F13A1 (Coagulation factor XIII A chain), Sus scrofa

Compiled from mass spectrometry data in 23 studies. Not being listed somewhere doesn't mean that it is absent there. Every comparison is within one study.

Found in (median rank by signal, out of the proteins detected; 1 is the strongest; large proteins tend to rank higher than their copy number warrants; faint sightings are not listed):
• peripheral blood mononuclear cells  #51 of 2800 (1 study)
• airway leukocytes  #110 of 2400 (1 study)
• lung  #200 of 4600 (1 study)
• blood plasma  #120 of 1000 (1 study)
• lung upper lobe  #630 of 2900 (1 study)
• small intestine submucosa  #460 of 1300 (1 study)
• endometrium  #920 of 5100 (1 study)
• lung lower lobe  #780 of 3200 (1 study)
• heart  #700 of 2400 (1 study)
• breast  #800 of 2200 (1 study)
• lung  #1100 of 4200 (2 studies, 860 to 1400)
• proximal colon  #1400 of 3500 (1 study)
• liver  #1800 of 5600 (1 study)
• cecum  #1500 of 3500 (1 study)
• vocal fold  #1000 of 1600 (1 study)
• left atrium  #1900 of 5200 (1 study)
• granulosa cells  #1700 of 3700 (2 studies, 870 to 2400)
• right ventricle  #1900 of 5000 (1 study)
• right atrium  #2000 of 5200 (1 study)
• artery  #1300 of 2100 (1 study)
• left ventricle  #2100 of 5000 (1 study)
• heart left ventricle  #2300 of 3500 (1 study)
• pancreas  #3400 of 6900 (1 study)
• longissimus dorsi muscle  #3000 of 5100 (1 study)
• pituitary gland  #4200 of 6400 (1 study)

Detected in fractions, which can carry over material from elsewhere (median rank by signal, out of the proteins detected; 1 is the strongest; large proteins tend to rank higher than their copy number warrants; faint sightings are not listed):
• blood plasma, depleted of abundant proteins  #160 of 1100 (1 study)
• blood serum, depleted of abundant proteins  #120 of 390 (1 study)

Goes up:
• 360 days vs 60 days of age — backfat of Ningxiang barrow pigs — 1.3× (n=3)
• Duchenne muscular dystrophy model (DMD exon 52 deletion) vs wild type — skeletal muscle (tibialis cranialis) of 3.5-month-old pigs — 3.2× (n=3)

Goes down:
• abdominal sepsis with early APRV vs sham laparotomy — blood plasma of female Yorkshire pigs depleted of abundant proteins, 36 h into the experiment — 2.7× (n=4)

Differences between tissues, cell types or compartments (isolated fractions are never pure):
• jejunum vs proximal colon — gastrointestinal mucus of adult pig — 1.4× lower (n=3)